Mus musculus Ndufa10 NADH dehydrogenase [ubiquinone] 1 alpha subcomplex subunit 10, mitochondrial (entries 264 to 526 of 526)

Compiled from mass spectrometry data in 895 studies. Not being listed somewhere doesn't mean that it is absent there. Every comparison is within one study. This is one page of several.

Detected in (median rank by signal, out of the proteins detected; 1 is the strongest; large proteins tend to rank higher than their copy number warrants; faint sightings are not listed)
- bEnd.3 cells: no. 1600 of 5300 (2 studies, 1300 to 1900)
- mIMCD-3 cells: no. 1500 of 5100 (2 studies, 1400 to 1700)
- colon (Mus musculus with Citrobacter rodentium): no. 1500 of 4700 (1 study)
- skin: no. 1100 of 2600 (4 studies, 630 to 1500)
- 4-cell embryo: no. 1300 of 3600 (2 studies, 920 to 1700)
- liver endothelial cells: no. 1400 of 4100 (1 study)
- pre-B cells: no. 1200 of 3000 (2 studies, 1200 to 1300)
- renal proximal tubule cells: no. 1000 of 2000 (1 study)
- reprogrammed hepatocytes: no. 1400 of 3800 (1 study)
- calvarial osteoblasts: no. 1600 of 4800 (1 study)
- dorsal root ganglion macrophages: no. 980 of 1900 (1 study)
- embryonic stem cells: no. 1600 of 4900 (26 studies, middle half 1300 to 1900)
- AML12 cells: no. 1500 of 4100 (3 studies, 1100 to 1600)
- small cell lung cancer cells: no. 1700 of 5700 (1 study)
- bone marrow monocytes: no. 1500 of 4100 (1 study)
- lung tumor: no. 1600 of 5000 (2 studies, 1100 to 2200)
- immortalized bone marrow-derived macrophages: no. 1500 of 4400 (5 studies, 890 to 2300)
- Ba/F3 cells: no. 1600 of 4900 (3 studies, 970 to 2200)
- mini-oocytes: no. 1800 of 6000 (1 study)
- preosteoclasts: no. 1700 of 5600 (1 study)
- tail tendon: no. 1100 of 2300 (1 study)
- ileum: no. 930 of 1600 (3 studies, 590 to 1000)
- BV-2 cells: no. 1800 of 6100 (4 studies, 810 to 2500)
- morula: no. 1500 of 4300 (2 studies, 1200 to 1900)
- liver sinusoidal endothelial cells: no. 1900 of 6500 (1 study)
- blastocyst: no. 1600 of 4300 (4 studies, 1200 to 1800)
- EpH4 cells: no. 1000 of 1800 (1 study)
- NSC-34 cells: no. 2000 of 6300 (1 study)
- MEF cells: no. 1800 of 5100 (1 study)
- hepatoma cells: no. 2300 of 8600 (1 study)
- activated T cells: no. 1200 of 2300 (1 study)
- 1-cell embryo: no. 1300 of 2500 (1 study)
- Hoxb8-FL cells: no. 1300 of 2600 (1 study)
- lung fibroblasts: no. 2200 of 7100 (1 study)
- mast cells: no. 2100 of 6600 (1 study)
- 3T3-L1 adipocytes: no. 1400 of 3000 (1 study)
- induced regulatory T cells: no. 1700 of 3800 (1 study)
- BMA3.1A7 cells: no. 2100 of 5500 (1 study)
- LLC cells: no. 2000 of 5500 (1 study)
- lung adenocarcinoma cells: no. 2100 of 5500 (1 study)
- full-grown oocytes: no. 1600 of 3200 (2 studies, 1100 to 2100)
- lens: no. 1600 of 3100 (2 studies, 1200 to 1900)
- activated CD4+ T cells: no. 2000 of 4800 (1 study)
- cancer-associated fibroblasts: no. 2200 of 5500 (1 study)
- Hepa 1-6 cells: no. 2300 of 6100 (2 studies, 1900 to 2700)
- E0771 cells: no. 2400 of 6000 (1 study)
- CT26 cells: no. 1400 of 2100 (1 study)
- Pfa1 embryonic fibroblasts: no. 1600 of 2800 (1 study)
- CLU177 cells: no. 2000 of 4100 (1 study)
- NIH-3T3 cells: no. 2300 of 5300 (6 studies, 2000 to 3800)
- lung neutrophils: no. 2100 of 4000 (2 studies)
- ML-1 cells: no. 2800 of 7000 (1 study)
- Th2 cells: no. 2900 of 7200 (2 studies, 1900 to 3900)
- MPC3 cells: no. 1800 of 2500 (1 study)
- RAW264.7 cells (Mus musculus with Streptococcus suis): no. 1900 of 2800 (1 study)
- pancreatic cancer cells: no. 3200 of 7100 (1 study)
- pancreatic cancer organoids: no. 2800 of 5100 (1 study)
- bone marrow neutrophils: no. 2500 of 4100 (2 studies, 2400 to 2600)
- MH22a cells: no. 3200 of 6300 (1 study)
- mammary xenograft tumor (Homo sapiens with Mus musculus): no. 3800 of 8100 (1 study)
- nucleus pulposus: no. 3000 of 4300 (1 study)
- midbrain: no. 3300 of 5100 (1 study)
- blood myeloid cells: no. 3700 of 6000 (1 study)

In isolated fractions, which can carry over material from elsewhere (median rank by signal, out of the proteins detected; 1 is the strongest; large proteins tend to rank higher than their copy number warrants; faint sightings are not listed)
- heart, decellularized extracellular matrix: no. 43 of 2600 (1 study)
- heart, membranes: no. 53 of 3800 (2 studies, 36 to 70)
- kidney tubular epithelial cells, mitochondria: no. 38 of 1400 (1 study)
- heart, integral membranes: no. 43 of 1100 (1 study)
- brain, mitochondria: no. 88 of 2400 (3 studies, 17 to 110)
- skeletal muscle, integral membranes: no. 64 of 1100 (1 study)
- brown adipose tissue, mitochondria: no. 67 of 1100 (7 studies, 53 to 110)
- heart, mitochondria: no. 62 of 890 (15 studies, middle half 52 to 87)
- cerebral cortex, synaptosomes: no. 180 of 6400 (2 studies, 140 to 210)
- hippocampus, synaptosomes: no. 140 of 3900 (6 studies, 110 to 230)
- prefrontal cortex, synaptic membranes: no. 130 of 3100 (1 study)
- hippocampus, P2 membrane fraction: no. 140 of 2900 (1 study)
- kidney, integral membranes: no. 110 of 1700 (1 study)
- brain, membranes: no. 160 of 3900 (3 studies, 140 to 310)
- forebrain, integral membranes: no. 120 of 1900 (1 study)
- skeletal muscle, mitochondria: no. 50 of 340 (3 studies, 30 to 54)
- striatum, synaptosomes: no. 250 of 7800 (1 study)
- striatum, synaptic membranes: no. 150 of 2700 (2 studies, 110 to 180)
- kidney, mitochondria: no. 100 of 1100 (2 studies, 87 to 120)
- synaptosomes: no. 150 of 2300 (2 studies, 110 to 200)
- brain and spinal cord, myelin: no. 220 of 4400 (1 study)
- neocortex, polysomes: no. 150 of 2000 (1 study)
- brain, synaptic vesicles: no. 200 of 3100 (1 study)
- kidney, extracted fraction: no. 170 of 2300 (1 study)
- striatum, synaptic mitochondria: no. 120 of 1000 (1 study)
- intestinal organoids, mitochondria: no. 190 of 2700 (1 study)
- cerebral cortex, synaptic membranes: no. 120 of 1100 (1 study)
- spleen, integral membranes: no. 190 of 2200 (1 study)
- tail tendon, soluble fraction: no. 210 of 2600 (1 study)
- brown adipocytes, mitochondria: no. 250 of 3200 (1 study)
- gastrocnemius muscle, soluble fraction: no. 290 of 4300 (1 study)
- retina, membranes: no. 230 of 2600 (2 studies, 180 to 280)
- skeletal muscle, myofibrillar fraction: no. 150 of 1100 (1 study)
- retina photoreceptor segments, photoreceptor segments: no. 250 of 3000 (1 study)
- urinary bladder, integral membranes: no. 200 of 1800 (1 study)
- brain, synaptosomes: no. 210 of 1800 (1 study)
- spinal cord, insoluble fraction: no. 300 of 3800 (1 study)
- cortical neuron soma, soma: no. 410 of 5800 (1 study)
- hippocampus, FACS-sorted mossy fiber synaptosomes: no. 260 of 2400 (1 study)
- skeletal muscle, soluble fraction: no. 300 of 3100 (1 study)
- inferior colliculus, synaptosome-enriched P2 fraction: no. 380 of 4700 (1 study)
- hippocampus, plaque penumbra 2: no. 120 of 440 (1 study)
- brain microvessels, microvascular fragments: no. 560 of 9100 (1 study)
- bone marrow, membranes: no. 540 of 8500 (1 study)
- striatum synaptosomes, synaptosomes: no. 300 of 2500 (1 study)
- brain, synaptoneurosomes: no. 380 of 4300 (1 study)
- brain, amyloid plaques: no. 160 of 610 (1 study)
- neocortex, 80S ribosomes: no. 310 of 2200 (1 study)
- cerebellum, synaptic membranes: no. 360 of 3000 (1 study)
- cerebral cortex, synaptoneurosomes: no. 490 of 5500 (2 studies, 180 to 800)
- skeletal muscle, insoluble fraction: no. 280 of 1800 (1 study)
- liver, mitochondria: no. 270 of 1600 (9 studies, middle half 160 to 330)
- liver, cytoplasm: no. 580 of 6600 (1 study)
- hippocampus, synaptic membranes: no. 390 of 2900 (1 study)
- frontal cortex, synaptosomes: no. 400 of 3000 (1 study)
- C2C12 cells, nucleus: no. 570 of 5800 (1 study)
- cerebral cortex, cytosol: no. 700 of 8200 (1 study)
- intestine, integral membranes: no. 340 of 1900 (1 study)
- lung, integral membranes: no. 390 of 2200 (1 study)
- brain, myelin: no. 350 of 1600 (1 study)
- cortical neuron neurites, neurites: no. 600 of 4500 (1 study)
- primary hepatocytes, insoluble fraction: no. 430 of 2200 (1 study)
- mesothelial cells, membranes: no. 720 of 6000 (1 study)
- GT1-7 cells, light organelle pellet: no. 560 of 3500 (1 study)
- splenic dendritic cells, intracellular compartment: no. 370 of 1500 (1 study)
- liver, membranes: no. 580 of 3500 (1 study)
- macrophages, ribosomes: no. 380 of 1400 (1 study)
- heart left ventricle, soluble fraction: no. 620 of 3800 (1 study)
- induced regulatory T cells, cell surface: no. 500 of 2400 (1 study)
- embryonic fibroblasts, membranes: no. 630 of 3700 (1 study)
- hippocampus, autophagic vesicles: no. 450 of 1800 (1 study)
- GT1-7 cells, mitochondria: no. 620 of 3400 (1 study)
- iKras PDAC cells, OOPS organic phase: no. 560 of 2800 (1 study)
- retina outer nuclear layer, outer nuclear layer: no. 620 of 3200 (1 study)
- hepatic stellate cells, membranes: no. 700 of 3900 (1 study)
- brain, nucleus: no. 710 of 3100 (1 study)
- embryonic stem cells, nucleus: no. 1100 of 6700 (1 study)
- small intestinal epithelial cells, membranes: no. 1000 of 6400 (1 study)
- brain, pericentric heterochromatin: no. 760 of 2800 (1 study)
- C2C12 cells, cytoplasm: no. 1300 of 6900 (1 study)
- kidney, nuclear extract: no. 1500 of 7200 (1 study)
- pancreas, soluble fraction: no. 1200 of 4000 (1 study)
- liver, nuclear extract: no. 1900 of 6500 (1 study)

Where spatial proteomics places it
- mitochondrion: cortical neurons, primary neurons, kidney, liver, tibialis anterior muscle, E14TG2a cells, RAW264.7 cells

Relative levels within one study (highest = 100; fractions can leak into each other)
- heart mitochondria 100, liver mitochondria 46, kidney mitochondria 46, brown adipose tissue mitochondria 42
- right ventricle 100, left ventricle 50, right atrium 35, left atrium 31
- kidney 100, brain 77, liver 57
- kidney 100, lung 17, spleen 5, thymus 4
- muscle-tendon junction 100, skeletal muscle 94, tendon 5
- BV-2 cells 100, microglia 55, cultured microglia 39
- kidney 100, brain 68, liver 56
- heart 100, skeletal muscle 39, brain 23, kidney 22, down to bone marrow 4
- dorsal spinal cord 100, dorsal root ganglion 31, sciatic nerve 19, paw skin 18
- cone photoreceptors 100, retina 55, rod photoreceptors 19
- fractions of 4T1 cells: motile vesicles 100, blebbisomes 85, 2800 g pellet 78, large extracellular vesicles 17, down to small extracellular vesicles 1

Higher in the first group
- angiotensin II infusion vs saline, in aorta segments of adult male Ldlr-/- mice: 2.1× (n=48)
- 4 weeks vs 1 week of age, in brain of C57BL/6J mice: 2.7× (n=9)
- 12 weeks high-fat diet vs chow diet, in wild type, in brown adipose tissue of mice: 1.7× (n=4)
- Zbed6 knockout vs wild type, in C2C12 mouse myoblast cells: 2.1×
- Cstb knockout vs wild type, in cerebellar synaptosomes of postnatal day 14 mice: 1.9× (n=5)
- CYLD-deficient vs wild-type, day 3 of reprogramming, in mouse embryonic fibroblasts and early iPSC colonies during reprogramming with Yamanaka factors: 1.5× (n=3)
- CYLD-deficient vs wild-type, day 4 of reprogramming, in mouse embryonic fibroblasts and early iPSC colonies during reprogramming with Yamanaka factors: 2× (n=3)
- Lonp1 siRNA knockdown (48 h) vs non-targeting siRNA, in immortalized mouse embryonic fibroblasts: 2.4× (n=3)
- Clpp knockout plus Lonp1 knockdown vs control, in immortalized mouse embryonic fibroblasts: 2.4× (n=3)
- Lonp1 siRNA knockdown vs non-targeting siRNA, both in Clpp knockout cells, in immortalized mouse embryonic fibroblasts: 2× (n=3)
- catalytic-mutant LSD1 (A540E/K662A) rescue vs Lsd1 knockout, in mouse CCE embryonic stem cells: 1.4× (n=4)
- 120 h vs 0 h, in mouse embryonic stem cell-derived gastruloids: 1.6× (n=3)
- transfected Kdo2-lipid A (1 ng/mL, 24 h) vs untreated, in immortalized bone-marrow-derived macrophages from mice: 2.7× (n=3)
- 4 weeks vs 1 week of age, in kidney of C57BL/6J mice: 2.9× (n=10)
- 32 °C vs 37 °C, both in 350 mOsm/l medium, in quiescent primary lung fibroblasts from mice, grown to confluence in culture: 1.3× (n=2)
- 4F mini-oocytes (day 21) vs in vivo fully grown oocytes, in oocyte-like cells (mini-oocytes) induced in culture from mouse embryonic stem cells vs fully grown oocytes collected from ovaries of mice: 1.7× (n=3)
- 8F mini-oocytes (day 21) vs in vivo fully grown oocytes, in oocyte-like cells (mini-oocytes) induced in culture from mouse embryonic stem cells vs fully grown oocytes collected from ovaries of mice: 1.6× (n=3)
- 24 h 2D culture of primary hepatocytes vs whole liver, in primary hepatocytes isolated from liver of adult male C57BL/6NTac mice and 2D-cultured vs liver of adult male C57BL/6NTac mice: 2.7× (n=8)
- zygotene vs leptotene spermatocytes, in sorted male germ cells from mouse testis: 1.5× (n=3)
- cold (5 °C) vs thermoneutral (30 °C), 3 weeks, in subcutaneous white adipose tissue of male C57BL/6J mice: 4× (n=5)
- 5% protein vs 20% protein diet, both high-carbohydrate, wild type, in white adipose tissue of mice: 2.4× (n=4)

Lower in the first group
- Lactobacillus reuteri lysate vs untreated, day 8 of differentiation, in 3T3-L1 adipocytes differentiated in culture: 1.6× (n=4)
- cold (6 °C) for 7 days vs thermoneutrality (30 °C), in crude mitochondrial fraction from brown adipose tissue of adult mice: 1.5× (n=3)
- germline Ucp1 knockout vs wild type, in brown adipose tissue of adult mice: 2× (n=8)
- Emc3 knockout vs floxed control, in brown adipose tissue of mice: 1.5× (n=3)
- sorafenib vs DMSO, in C2C12 mouse myotubes: 4.4× (n=3)
- Cct8 knockout vs wild type, resting, in naive CD4 T cells sorted from lymph nodes of mice: 2.3× (n=3)
- CD3/CD28 stimulation for 48 h vs not stimulated, Foxk1 knockout, in CD8+ T cells from wild-type mice: 1.6× (n=4)
- neonatal vs normal-hearing adult, in cochleae of male BALB/c mice vs cochleae of adult male BALB/c mice: 2.4× (n=3)
- DSS colitis day 10 vs healthy, in decellularized extracellular matrix of colon from mice: 2× (n=5)
- wild-type C. rodentium-attached cells (6 dpi) vs uninfected, in EpCAM+ colonic epithelial cells sorted from distal colon of C57BL/6 mice: 1.7× (n=3)
- CRM12 C. rodentium-attached cells (6 dpi) vs uninfected, in EpCAM+ colonic epithelial cells sorted from distal colon of C57BL/6 mice: 1.5× (n=3)
- Usp30 knockout vs wild type, IL-2 maintained, in in vitro activated cytotoxic T lymphocytes from mouse, maintained in IL-2: 3.7× (n=4)
- Usp30 knockout vs wild type, both restimulated with anti-CD3 for 4.5 h, in in vitro activated cytotoxic T lymphocytes from mouse, maintained in IL-2: 3.8× (n=4)
- Usp30 knockout vs wild type, both restimulated with anti-CD3 for 4.5 h plus cycloheximide, in in vitro activated cytotoxic T lymphocytes from mouse, maintained in IL-2: 5.6× (n=4)
- cycloheximide vs none, during 4.5 h anti-CD3 restimulation, Usp30 knockout, in in vitro activated cytotoxic T lymphocytes from mouse, maintained in IL-2: 1.6× (n=4)
- day 3 vs day 0 of reprogramming, wild-type, in mouse embryonic fibroblasts and early iPSC colonies during reprogramming with Yamanaka factors: 1.6× (n=3)
- 1.5 mM IMT (48 h) vs untreated control, in mouse embryonic fibroblasts: 1.9× (n=4)
- serum/LIF steady state vs 2iL ground state, in mouse E14Tg2a embryonic stem cells: 1.6× (n=3)
- 2iL to serum/LIF for 7 days vs 2iL, in mouse E14Tg2a embryonic stem cells: 1.7× (n=3)
- RAPIDASH eluate vs sucrose cushion pellet, in ribosome-associated proteins enriched by RAPIDASH from mouse E14 embryonic stem cells vs ribosome-containing sucrose cushion pellet from mouse E14 embryonic stem cells: 2.3× (n=3)
- 4 weeks high-fat diet then 4 weeks chow vs 8 weeks regular chow, in epididymal visceral white adipose tissue of mice: 2.7× (n=5)
- Ssbp1 knockout vs control, in ultrapure mitochondria isolated from hearts of 11-week-old mice: 4.6× (n=5)
- Ssbp1 knockout vs control, in ultrapure mitochondria isolated from hearts of 17-week-old mice: 5.2× (n=5)
- heterozygous Chchd10 mutant knock-in vs wild type, in heart tissue of mice: 2.2× (n=4)
- Polrmt knockout vs control, in Percoll-purified mitochondria from hearts of mice: 3.9× (n=9)
- Tfam knockout vs control, in Percoll-purified mitochondria from hearts of mice: 7.5× (n=2)
- Mterf4 knockout vs control, in Percoll-purified mitochondria from hearts of mice: 9.8× (n=4)
- Lrpprc knockout vs control, in Percoll-purified mitochondria from hearts of mice: 2× (n=3); this study has 2 more such comparisons
- Slirp knockout vs wild type, in Percoll-purified heart mitochondria of 12-week-old C57BL/6N mice: 1.7× (n=5)
- Ant1 knockout vs wild type, in hearts of C57BL/6J mice: 3× (n=3)
- Barth syndrome model vs wild type, both given solvent, in heart tissue of mice: 2.7× (n=3)
- Taz knockout vs wild type, both on regular chow, in heart of mice fed regular chow or nicotinamide riboside chow: 1.9× (n=6)
- Rbm20 P635L knock-in vs wild type, in NP-40 soluble fraction of left ventricles of 14-17 week old mice: 1.6× (n=6)
- Rbm20 R636Q knock-in vs wild type, in NP-40 soluble fraction of left ventricles of 14-17 week old mice: 1.8× (n=6)
- cardiomyocyte Rhot1/2 knockout vs control, at 4 weeks of age, in left ventricular heart tissue of mice with cardiomyocyte-selective Rhot1/2 deletion or controls: 1.8× (n=6)
- LPS (24 h) vs untreated, in wild type cells, in immortalized adult-derived mouse microglial (IMG) cells: 1.6× (n=3)
- wild-type Citrobacter rodentium infection vs uninfected, in intestinal epithelial cells isolated from the colon of mice: 1.4× (n=2)
- unilateral ureteral obstruction vs sham operation, in kidney of adult mice: 4.2× (n=5)
- DEN-induced tumor vs nontumor tissue of DEN-treated mice, in mitochondria isolated from liver of adult C3H/HeJ mice: 1.8× (n=9)
- IMT vs vehicle, both on a chow diet, in liver tissue of adult male C57BL/6N mice on a chow diet: 2.3× (n=3)
- IMT vs vehicle, both on a high-fat diet, in liver tissue of adult male C57BL/6N mice on a high-fat diet: 2.2× (n=3)
- IMT vs vehicle, both on a chow diet, in ultrapure mitochondria isolated from liver of adult male C57BL/6N mice on a chow diet: 3× (n=3)
- IMT vs vehicle, both on a high-fat diet, in ultrapure mitochondria isolated from liver of adult male C57BL/6N mice on a high-fat diet: 3.3× (n=3)
- hepatocyte-specific Atg7 knockout vs control, in cytoplasmic fraction of livers from 3-month-old C57BL/6 mice: 1.5×
- Neisseria OMVs (50 µg/mL, 24 h) vs PBS, in mouse macrophages in culture: 2× (n=3)
- IgE and IL-4 vs untreated, in cultured primary mouse mast cells: 1.6× (n=4)
- tirapazamine-resistant subline (kept in 5 µM tirapazamine) vs parental line, in mouse MH22a hepatoma cells: 1.3× (n=3)
- Mfn2 knockout vs control, at 8 weeks, in YFP-high sorted Purkinje neurons of mice: 1.5× (n=3)
- Pkp2 conditional knockout vs control, in right ventricle of mice: 1.9× (n=5)
- CAG-TFAM overexpression vs control, in skeletal muscle of C57BL/6N mice: 5.2× (n=4)
- homozygous R349P desmin knock-in vs wild type, type I fibers, in laser-microdissected type I fibers of soleus and tibialis anterior muscle from mice: 2.3× (n=3)
- PolgA mtDNA mutator vs wild type, both sedentary, in striatum of 30-week-old male mice: 1.3× (n=4)
- high-fat diet vs control diet, in visceral white adipose tissue of adult male C57BL/6 mice: 1.8× (n=6)
- high-fat diet in low responders vs control diet, in visceral white adipose tissue of adult male C57BL/6 mice: 1.9× (n=6)

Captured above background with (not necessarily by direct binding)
- CD5-OST pull-down vs wild-type control pull-down, anti-CD3 and anti-CD4 stimulation for 30 s, in Strep-Tactin pull-downs from short-term expanded primary CD4+ T cells of mice: 5.1× (n=3)
- CD5-OST pull-down vs wild-type control pull-down, anti-CD3 and anti-CD4 stimulation for 300 s, in Strep-Tactin pull-downs from short-term expanded primary CD4+ T cells of mice: 2.9× (n=3)
- Advillin-Cre TurboID vs Cre-negative control, both given biotin water, in streptavidin pull-downs from L3-L5 dorsal root ganglia of adult mice fed biotin water: quantified only in TurboID neurons (n=8)
- ATG7(2) pull-down vs empty vector pull-down, in anti-FLAG pull-downs from Atg7 knockout mouse embryonic fibroblasts: quantified only in ATG7(2) bait (n=3)
- PSD95-FLAG pull-down vs no-FLAG control, in anti-FLAG pull-downs from hippocampus of P150 mice: quantified only in P150 hippocampus WT (n=3)
- SSBP1 antibody vs PABPC1 antibody, in antibody-guided proximity-labeling pull-downs from mouse RAW264.7 macrophage cells: 2.8× (n=3)
- anti-DDX41 pull-down from wild-type vs IgG control pull-down, in anti-DDX41 or IgG immunoprecipitates from mouse retina: 6.5× (n=4)

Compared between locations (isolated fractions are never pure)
- MoVes vs small EVs, in extracellular vesicles from mouse 4T1 breast cancer cells: 130× higher (n=3)
- MoVes vs large EVs, in extracellular vesicles from mouse 4T1 breast cancer cells: 4.8× higher (n=3)
- cerebellum vs frontal cortex, in Mus musculus: 4.8× lower (n=8)
- GFP-positive interneurons vs GFP-negative cells, both sham, in Mus musculus: 1.7× higher (n=6)
- dorsal spinal cord vs dorsal root ganglia, in Mus musculus: 3.2× higher (n=6)
- heart vs brown adipose tissue, in Mus musculus mitochondria: 2.7× higher (n=5)
- kidney vs brain, in Mus musculus: 1.4× higher (n=2)
- kidney vs liver, ZT7, in Mus musculus nuclear extract: 3.9× higher (n=3)
- kidney vs liver, ZT10, in Mus musculus nuclear extract: 2.1× higher (n=3)
- liver vs heart, in Mus musculus mitochondria: 2.2× lower (n=5)
- liver vs kidney, in Mus musculus: 1.4× lower (n=4)
- liver vs brain, in Mus musculus: 1.4× lower (n=2)
- lung vs kidney, in Mus musculus: 6.9× lower (n=3)
- lung vs liver, ZT7, in Mus musculus nuclear extract: 2.1× higher (n=3)
- lung vs liver, ZT10, in Mus musculus nuclear extract: 2.7× lower (n=3)
- preCFU-E vs preMegE, both wild type, in Mus musculus: 1.6× higher (n=3)
- outer nuclear layer vs photoreceptor segments, in control mice, in Mus musculus: 3.3× lower (n=6)
- right atrium vs right ventricle, in heart tissue of mice: 2.7× lower (n=3)
- TIS vs parental cell lysate, in Mus musculus T-cell blasts: 4.2× lower (n=3)
- exosomes vs parental cell lysate, in Mus musculus T-cell blasts: 4× lower (n=3)
- tendon vs central muscle, in soleus muscle of mice, dissected into parts: 20× lower (n=4)
- tendon vs muscle-tendon junction, in soleus muscle of mice, dissected into parts: 12× lower (n=4)

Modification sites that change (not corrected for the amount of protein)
- K181 lactylation (Q99LC3): controlled cortical impact vs sham, in cortex of mice: 1.8× higher (n=5)